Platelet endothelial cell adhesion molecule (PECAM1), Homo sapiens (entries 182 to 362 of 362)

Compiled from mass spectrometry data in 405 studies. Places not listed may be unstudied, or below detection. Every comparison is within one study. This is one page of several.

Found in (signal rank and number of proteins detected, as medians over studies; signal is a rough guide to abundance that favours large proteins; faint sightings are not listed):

- colon organoids [#3100 of 7500 (1 study)]
- NB4 cells [#2700 of 6000 (1 study)]
- craniopharyngioma [#2200 of 3600 (1 study)]
- liver [#2500 of 4900 (12 studies, middle half 2300 to 2900)]
- metastatic pancreatic ductal adenocarcinoma tumor [#3000 of 7000 (1 study)]
- exocrine pancreas [#2800 of 5800 (2 studies, 2700 to 2900)]
- liver metastasis [#3100 of 7000 (1 study)]
- stem cell-derived cardiomyocyte aggregates [#2300 of 4000 (1 study)]
- KG-1a cells [#2900 of 6000 (1 study)]
- OCI-AML3 cells [#2700 of 5200 (2 studies, 2500 to 2900)]
- Burkitt lymphoma tumor [#2600 of 4900 (1 study)]
- U1 cells (Homo sapiens with Human immunodeficiency virus 1) [#3100 of 6400 (1 study)]
- pancreatic neuroendocrine neoplasm [#3300 of 7000 (1 study)]
- skeletal muscle [#2500 of 4200 (5 studies, 1300 to 3100)]
- CCRF-CEM cells [#2400 of 3600 (1 study)]
- CD4+ T cells [#3700 of 7700 (2 studies, 3600 to 3800)]
- white matter [#3500 of 6900 (1 study)]
- prefrontal cortex [#3900 of 8500 (1 study)]
- brainstem [#2800 of 4000 (1 study)]
- SD-1 cells [#3300 of 5700 (1 study)]
- Jurkat cells [#3700 of 6800 (11 studies, middle half 2000 to 4300)]
- tumor [#3600 of 6200 (1 study)]
- KBM-7 cells [#4100 of 7500 (1 study)]
- ovarian tumor [#4100 of 7300 (3 studies, 4000 to 4300)]
- medulloblastoma [#4300 of 7700 (2 studies, 4100 to 4400)]
- medulloblastoma tumor [#4500 of 8300 (1 study)]
- K562 cells [#3900 of 5800 (2 studies, 2700 to 5000)]
- Huh7 cells (Homo sapiens with Severe acute respiratory syndrome coronavirus 2) [#4400 of 7600 (1 study)]
- SK-N-BE(2) cells [#4500 of 7600 (1 study)]
- Ramos cells [#4200 of 6600 (1 study)]
- SEM cells [#4900 of 8100 (1 study)]

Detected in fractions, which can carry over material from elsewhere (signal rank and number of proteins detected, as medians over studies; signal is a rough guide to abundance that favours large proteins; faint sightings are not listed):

- TOM-1 cells, cell surface [#4 of 2300 (1 study)]
- plasma cells, cell surface [#6 of 3500 (1 study)]
- SUP-B15 cells, cell surface [#7 of 2300 (1 study)]
- THP-1 cells, cell surface [#5 of 540 (1 study)]
- monocytes, cell surface [#8 of 500 (1 study)]
- SEM cells, cell surface [#29 of 2400 (1 study)]
- CD14+ monocytes, cell surface [#16 of 500 (1 study)]
- B-ALL cell lines, cell surface [#23 of 750 (1 study)]
- B cells, cell surface [#19 of 380 (1 study)]
- B cells, cell surface (Homo sapiens with Human gammaherpesvirus 4) [#37 of 410 (1 study)]
- glomerulus, cellular fraction [#89 of 2300 (1 study)]
- HUVEC, extracellular matrix deposit [#87 of 1700 (1 study)]
- blood serum, peptide fraction [#27 of 140 (1 study)]
- MOLM-14 cells, extracellular vesicles [#130 of 2800 (1 study)]
- umbilical vein endothelial cells, mitochondria [#130 of 2900 (1 study)]
- platelets, extracellular vesicles [#60 of 570 (2 studies, 52 to 69)]
- monocyte-derived macrophages, cell surface [#76 of 890 (1 study)]
- platelets, secretome [#130 of 1900 (1 study)]
- coronary artery endothelial cells, nucleus [#110 of 1200 (1 study)]
- endothelial cells, extracellular vesicles [#110 of 1100 (1 study)]
- myeloma plasma cells, cell surface [#160 of 2000 (1 study)]
- blood plasma, extracellular vesicles [#130 of 1200 (6 studies, 100 to 300)]
- hemodialysis filter membrane eluate, eluate [#130 of 1000 (1 study)]
- CD4+ T cells, cell surface [#97 of 420 (1 study)]
- H1299 cells, extracellular vesicles [#120 of 640 (1 study)]
- CD138+ myeloma plasma cells, cell surface [#110 of 510 (1 study)]
- aortic valve, extracellular vesicles [#150 of 900 (1 study)]
- appendix, lysosome-enriched fraction [#240 of 2100 (1 study)]
- natural killer cells, extracellular vesicles [#140 of 700 (1 study)]
- blood plasma, depleted of abundant proteins [#290 of 3000 (3 studies, 170 to 720)]
- MOLM-13 cells, mitochondria [#250 of 2100 (1 study)]
- kidney tubulointerstitium, cellular fraction [#250 of 2000 (1 study)]
- cerebral cortex, microvessels [#470 of 6100 (1 study)]
- EBV B lymphoblastoid cells, cell surface [#320 of 2700 (1 study)]
- cardiac progenitor cells, extracellular vesicles [#220 of 1100 (1 study)]
- umbilical vein endothelial cells, mitochondria (Homo sapiens with Acinetobacter baumannii) [#360 of 2600 (1 study)]
- carotid atherosclerotic plaque, extracellular vesicles [#240 of 980 (2 studies, 210 to 270)]
- PLB-985 cells, extracellular vesicles (Homo sapiens with Aspergillus fumigatus) [#310 of 1500 (1 study)]
- RS4;11 cells, cell surface [#420 of 2600 (1 study)]
- primary NK cells, extracellular vesicles [#340 of 1700 (1 study)]
- Jurkat cells, extracellular vesicles [#530 of 4100 (2 studies, 500 to 560)]
- PLB-985 cells, extracellular vesicles [#330 of 1500 (1 study)]
- lung, soluble fraction [#450 of 2300 (1 study)]
- blood serum, depleted of abundant proteins [#310 of 1100 (1 study)]
- lung, extracellular vesicles [#480 of 1800 (1 study)]
- MM.1S cells, cell surface [#720 of 2900 (1 study)]
- HUVEC, culture medium [#910 of 3100 (1 study)]
- metastatic melanoma tissue, extracellular vesicles [#1500 of 6000 (1 study)]

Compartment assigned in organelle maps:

- plasma membrane [THP-1 cells]

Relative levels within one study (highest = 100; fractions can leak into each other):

- haematopoietic and lymphoid cancer cell lines 100, stomach cancer cell lines 19, upper aerodigestive tract cancer cell lines 18, biliary tract cancer cell lines 16, down to pleura cancer cell lines 12
- HBMEC/ciB cells plasma membrane 100, HBMEC/ciB cells crude membranes 52, hCMEC/D3 cells plasma membrane 3, hCMEC/D3 cells crude membranes 2
- liver sinusoidal endothelial cells 100, Kupffer cells 39
- TOM-1 cells cell surface 100, SUP-B15 cells cell surface 56, SEM cells cell surface 22, EBV B lymphoblastoid cells cell surface 2, down to BEL-1 cells cell surface 1
- MM1 cells 100, THP-1 cells 71, Mono-Mac-6 cells 67, SET-2 cells 60, down to RS4;11 cells 1
- COG-LL-355h cells 100, TMD5 cells 93, SUP-B15 cells 83, RPMI-8402 cells 55, down to KOPN-8 cells 5
- stromal vascular fraction 100, white adipose tissue 73, adipocytes 9
- Jurkat cells 100, RKO cells 5, MCF7 cells 2, A549 cells 2, down to GAMG cells 1

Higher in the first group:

- sorted CD14++CD16- classical blood monocytes of adults | ARDS vs healthy control | 2.2x (n=4)
- engineered cardiac microtissues from human embryonic stem cell-derived cardiomyocytes and fibroblasts | hESC-macrophage engraftment vs no macrophages, day 14 | 3.7x (n=9)
- human carotid artery tissue | complicated lesion vs healthy artery | quantified only in Complicated lesion (n=5)
- human carotid artery tissue | complicated lesion vs atheromatous plaque | quantified only in Complicated lesion (n=5)
- cerebrospinal fluid from human patients | subarachnoid hemorrhage vs control | 1.6x (n=4)
- colon mucosa from surgical resections of humans | inflamed Crohn's disease vs non-IBD control | 2x (n=8)
- primary human coronary artery endothelial cells cultured for 7 days | 1% O2 vs 20% O2 for 7 days | 1.7x (n=5)
- CT5-3hTERT cancer-associated fibroblast spheroids | omipalisib vs DMSO | 2.8x (n=3)
- human HL-60 clone 15 cells | sodium butyrate (0.5 mM, 5 days) vs undifferentiated | 1.6x (n=4)
- infrarenal abdominal aorta tissue from human adults | aneurysm tissue without thrombus vs control aorta | 4.2x (n=5)
- human Ff-I01 iPSCs differentiated into hepatocyte-like cells in 2D culture | day 13 of differentiation vs day 0 iPSCs | 3.5x (n=3)
- human Ff-I01 iPSCs differentiated into hepatocyte-like cells in 2D culture | day 17 of differentiation vs day 0 iPSCs | 5.3x (n=2)
- iPSC-derived human kidney organoids, cellular fraction | day 18 vs day 14 of differentiation | quantified only in day 18 (n=3)
- liver tissue from patients with hepatocellular carcinoma | hepatocellular carcinoma tumor vs adjacent non-tumor tissue | 2.5x (n=124)
- liver tissue of hepatocellular carcinoma patients | hepatocellular carcinoma tumor vs matched adjacent non-tumor tissue | 2.1x (n=8)
- immune cell-depleted cell pellets (tumor, hepatocyte and stromal cells) from liver tissue of patients with hepatocellular carcinoma | hepatocellular carcinoma tumor vs adjacent non-tumorous liver | 2.8x (n=29)
- RIPA-soluble protein fraction of human liver tissue | severe alcohol-related hepatitis vs healthy liver | 5.4x (n=11)
- RIPA-soluble protein fraction of human liver tissue | alcohol-related cirrhosis vs healthy liver | 4.2x (n=11)
- membrane proteins from human lung adenocarcinoma cell lines | CL1-5 cell line vs CL1-0 cell line | quantified only in CL1-5 (n=3)
- extracellular vesicles secreted by human MOLM-14 acute myeloid leukemia cells | 100 nM crenolanib vs DMSO control | 1.3x (n=3)
- human OCI-Ly8 diffuse large B cell lymphoma cells | DOT1L inhibitor vs DMSO | 1.8x (n=4)
- human OCI-Ly8 diffuse large B cell lymphoma cells | DOT1L inhibitor plus EZH2 inhibitor vs DMSO | 1.8x (n=4)
- in vitro differentiated human SGBS adipocytes | rosiglitazone vs DMSO (4 days) | 2.2x (n=4)
- in vitro differentiated human SGBS adipocytes | 10 µM TBBPS vs DMSO (4 days) | 2.6x (n=4)
- in vitro differentiated human SGBS adipocytes | rosiglitazone vs DMSO (8 days) | 4.3x (n=3)
- in vitro differentiated human SGBS adipocytes | 10 µM TBBPA vs DMSO (8 days) | 1.8x (n=4); this study has 2 more such comparisons
- full-thickness skin biopsies from leg wounds of healthy older adults | 2 days after wounding vs 1 day after wounding | 1.5x (n=14)
- full-thickness skin biopsies from leg wounds of healthy older adults | 7 days after wounding vs 1 day after wounding | 1.4x (n=14)
- laser-microdissected grey matter of temporal cortex from human post-mortem brain | semantic dementia vs non-demented controls | 2.3x (n=22)
- post-mortem middle temporal lobe grey matter from human donors | early-onset Alzheimer's disease vs age-matched cognitively unimpaired younger controls | 1.5x (n=11)
- culture supernatant of human THP-1 cells | TNF plus cycloheximide (4 h) vs before treatment | 12x (n=4)
- culture supernatant of human THP-1 cells | TNF plus cycloheximide (24 h) vs before treatment | 13x (n=4)
- PMA-differentiated human THP-1 macrophages | MVA infection (12 h) vs mock-infected (12 h) | 1.5x (n=2)
- PMA-differentiated human THP-1 macrophages | MVA infection with cytosine arabinoside (12 h) vs mock-infected (12 h) | 1.4x (n=2)
- serum-free conditioned medium from PMA-differentiated human THP-1 macrophages | M1 polarisation (IFN-γ and LPS) vs unpolarised M0 | 1.7x (n=3)
- extracellular vesicles from human U266 multiple myeloma cells vs extracellular vesicles from human MM.1s multiple myeloma cells | U266 EVs vs MM.1s EVs | quantified only in U266 EVs (n=3)
- tissue-engineered human veins | reconditioning with whole blood vs decellularized | 5.3x (n=15)

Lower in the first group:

- adrenal gland tissue from children | adrenocortical tumour vs normal adrenal tissue | 1.8x (n=32)
- primary B cells isolated from human peripheral blood and cultured | EBV infection (2 days) vs uninfected | 2.4x (n=3)
- primary B cells isolated from human peripheral blood and cultured | EBV infection (4 days) vs uninfected | 3.9x (n=3)
- primary B cells isolated from human peripheral blood and cultured | EBV infection (7 days) vs uninfected | 4x (n=3)
- primary B cells isolated from human peripheral blood and cultured | EBV infection (14 days) vs uninfected | 4.2x (n=3)
- primary B cells isolated from human peripheral blood and cultured | EBV infection (28 days) vs uninfected | 4.7x (n=3)
- surgically resected breast tissue from patients with triple-negative breast cancer | triple-negative breast tumor vs matched adjacent non-tumor tissue | 3.4x (n=9)
- primary chronic lymphocytic leukemia B cells from peripheral blood of patients, cultured ex vivo | 96 h after BCR stimulation vs before stimulation | 1.8x (n=6)
- adipocytes differentiated in culture from stromal vascular fraction cells of human subcutaneous adipose tissue | rosiglitazone vs solvent control | 2.3x (n=7)
- human HepG2 cells | PRMT6 knockout vs none, both in JMJD5 knockout cells | 1.7x (n=3)
- human Huh7.5 hepatoma cells transduced with lentivirus | Zika virus infection vs mock, in empty-vector control cells | 3.2x (n=4)
- human Huh7.5 hepatoma cells transduced with lentivirus | dengue virus 2 infection vs mock, in empty-vector control cells | 3.7x (n=5)
- macrophages differentiated from human induced pluripotent stem cells | IFNγ plus LPS (48 h) vs untreated | 2.4x (n=3)
- macrophages differentiated from human induced pluripotent stem cells | IFNγ plus LPS vs IL-4 (48 h) | 1.7x (n=3)
- human Ff-I01 iPSCs differentiated into hepatocyte-like cells in 2D culture | day 7 of differentiation vs day 0 iPSCs | 2.6x (n=3)
- human K562 chronic myeloid leukemia cells and their imatinib-resistant derivative ImR | imatinib-resistant ImR vs parental K562, both drug-free | 3.1x (n=4)
- lung tissue of non-small cell lung cancer patients | lung tumor vs normal tumor-adjacent tissue | 3.3x (n=25)
- primary non-small cell lung tumours from patients | squamous cell carcinoma vs adenocarcinoma | 1.9x (n=24)
- monocyte-derived myeloid cells from healthy human blood donors vs monocytes from healthy human blood donors | M1 macrophages vs monocytes | 1.8x (n=3)
- IL-2 expanded human MAIT cells isolated from blood and cultured | stimulation (anti-CD3/CD28, IL-12, IL-18, 18 h) vs IL-2 only | 1.6x (n=4)
- in vitro polarized macrophages derived from blood monocytes of healthy donors | M1 polarization (LPS + IFN-gamma) vs M2 polarization (IL-4 + IL-13) | 1.5x (n=3)
- human OCI-Ly8 diffuse large B cell lymphoma cells | EZH2 inhibitor vs DMSO | 1.9x (n=4)
- postoperative abdominal drain fluid from patients after pancreatic surgery | postoperative leakage vs no leakage, day 3 after surgery | 1.6x (n=14)
- in vitro stimulated primary human T cells | chronic vs acute stimulation at day 6 | 2.7x (n=3)
- in vitro stimulated primary human T cells | chronic vs acute stimulation at day 8 | 3.2x (n=3)
- human CAPN2-knockout THP-1 cells | PMA (24 h) vs untreated, in CAPN2 knockout cells | 1.8x (n=4)
- uterine fibroid tissue from women undergoing surgery vs uterine myometrium tissue from women undergoing surgery for uterine fibroids | fibroid vs myometrium | 1.5x (n=39)

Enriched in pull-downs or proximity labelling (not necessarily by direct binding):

- streptavidin pull-downs of biotinylated proteins from human Jurkat T cells | Kv1.3-TurboID fusion pull-down vs non-TurboID control pull-down | quantified only in Kv1.3-TurboID (n=3)

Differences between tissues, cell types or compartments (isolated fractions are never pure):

- Homo sapiens extracellular vesicles | adipocyte-fraction EVs vs stromal vascular fraction EVs | 2x lower (n=11)
- Homo sapiens | primary adipocytes vs stromal vascular fraction | 12x lower (n=7)
- extracellular vesicles isolated by density gradient from postmortem brain tissue of individuals with Alzheimer's disease | density fraction 8 vs fraction 1 | 3.3x lower (n=5)
- archival FFPE triple-negative breast cancer tissue, laser-microdissected cellular neighborhoods | immune-enriched vs tumor-enriched cellular neighborhood | 2.5x higher (n=4)
- Homo sapiens cardiac progenitor cells extracellular vesicles | P1 subpopulation vs unfractionated bulk sEVs | 2.5x higher (n=4)
- Homo sapiens cardiac progenitor cells extracellular vesicles | P2 subpopulation vs unfractionated bulk sEVs | 1.7x higher (n=4)
- small extracellular vesicles from human cardiac progenitor cell cultures, SEC-separated | P1 vs P2 subpopulation | 1.7x higher (n=4)
- small extracellular vesicles from human cardiac progenitor cell cultures, SEC-separated | P3 vs P2 subpopulation | 2.1x lower (n=4)
- Homo sapiens CD4+ T cells | membrane/organelle fraction vs cytosol, resting cells | 2.7x higher (n=3)
- cortical brain tissue of healthy adult humans | isolated cerebral vessels vs bulk cortical tissue | 29x higher (n=4)
- laser-capture microdissected formalin-fixed lung tissue from humans | epithelium overlying fibroblastic foci vs IPF alveoli | 11x lower (n=11)
- laser-capture microdissected formalin-fixed lung tissue from humans | fibroblastic foci vs IPF alveoli | 2.7x lower (n=12)
- Homo sapiens HBMEC/ciB cells | plasma membrane vs crude membrane in HBMEC/ciB cells | 1.9x higher (n=3)
- Homo sapiens plasma membrane | HBMEC/ciB vs hCMEC/D3 plasma membrane | 36x higher (n=3)
- Homo sapiens | immortalized HCMEC/D3 cells vs primary HBMVEC | 8x lower (n=3)
- extracellular vesicles from conditioned medium of human Jurkat cells | 30,000 g pellet vs 10,000 g pellet | 1.9x higher (n=3)
- extracellular vesicles from conditioned medium of human Jurkat cells | 100,000 g pellet vs 10,000 g pellet | 2.8x higher (n=3)
- Homo sapiens | monocytes vs CD8+ T cells | 5.1x higher (n=4)
- Homo sapiens | skull vs pelvis | 1.9x higher (n=15)

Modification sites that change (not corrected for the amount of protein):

- K631 ubiquitylation (GlyGly on lysine) (P16284): left atrial appendage tissue of patients undergoing cardiac valve surgery | atrial fibrillation vs sinus rhythm | 1.5x higher (n=3)
- S729 phosphorylation (P16284): washed blood platelets from healthy adult volunteers | CRP-XL (10 µg/ml, 5 min) vs resting | 2x higher (n=5)
- S729 phosphorylation (P16284): left ventricle myocardium of adult humans | advanced heart failure vs non-failing control | 2.3x higher (n=8)
- T709 phosphorylation (P16284): human coronary artery endothelial cells in culture | VEGFA (5 min) vs untreated | quantified only in VEGFA 5 min (n=4)
- T709 phosphorylation (P16284): human coronary artery endothelial cells in culture | VEGFA (15 min) vs untreated | quantified only in VEGFA 15 min (n=4)
- T711 phosphorylation (P16284): washed blood platelets from healthy adult volunteers | CRP-XL (10 µg/ml, 5 min) vs resting | 1.4x lower (n=5)
- Y713 phosphotyrosine (P16284): washed blood platelets from healthy adult volunteers | CRP-XL (10 µg/ml, 5 min) vs resting | 1.5x lower (n=5)
- Y713 phosphorylation (P16284): human K562 chronic myeloid leukemia cells and their imatinib-resistant derivative ImR | imatinib-resistant ImR vs parental K562, both drug-free | 15x lower (n=4)
- Y728 phosphorylation (P16284): washed blood platelets from healthy adult volunteers | CRP-XL (10 µg/ml, 5 min) vs resting | 3.5x higher (n=5)